Title: cti (Esterified fatty acid cis/trans isomerase) in Pseudomonas putida [Q88KB4]

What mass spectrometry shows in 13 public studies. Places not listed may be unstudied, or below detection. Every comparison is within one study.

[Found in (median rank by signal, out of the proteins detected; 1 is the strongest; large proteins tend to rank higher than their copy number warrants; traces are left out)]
• cultured cells: no. 1000 of 2000 (11 studies, middle half 880 to 1200)

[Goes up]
• gacA deletion vs parent strain [engineered Pseudomonas putida KT2440 strain 2162 cells]: 1.7-fold (n=4)
• acetate vs glucose as carbon source [Pseudomonas putida KT2440 wild-type strain cultures]: 2.4-fold (n=3)
• glucose with acetate vs glucose alone [Pseudomonas putida KT2440 wild-type strain cultures]: 16-fold (n=3)
• 48 h vs 8 h in deepwell plates [Pseudomonas putida KT2440 engineered strain 2595]: 2.4-fold (n=3)
• 24 h vs 8 h in tubes [Pseudomonas putida KT2440 engineered strain 2595]: 1.7-fold (n=3)
• CRISPRi PP_0368+PP_0437 vs control strain [Pseudomonas putida KT2440 CRISPRi strains engineered for isoprenol production]: 3.4-fold (n=3)
• CRISPRi PP_0368+PP_0751+PP_0812 vs control strain [Pseudomonas putida KT2440 CRISPRi strains engineered for isoprenol production]: 3.8-fold (n=3)
• CRISPRi PP_0368+PP_0751+PP_0813 vs control strain [Pseudomonas putida KT2440 CRISPRi strains engineered for isoprenol production]: 4-fold (n=3)
• CRISPRi PP_0368+PP_0812+PP_0814 vs control strain [Pseudomonas putida KT2440 CRISPRi strains engineered for isoprenol production]: 3.2-fold (n=3)
• 0.2 mM NaF vs no NaF in crcB deletion [Pseudomonas putida KT2440 cells in early exponential growth]: 1.5-fold (n=3)
• acetate vs glucose as sole carbon source [rhamnolipid-producing Pseudomonas putida JAG1 (KT2440 derivative) cells grown in M9 mineral medium]: 5.6-fold (n=5)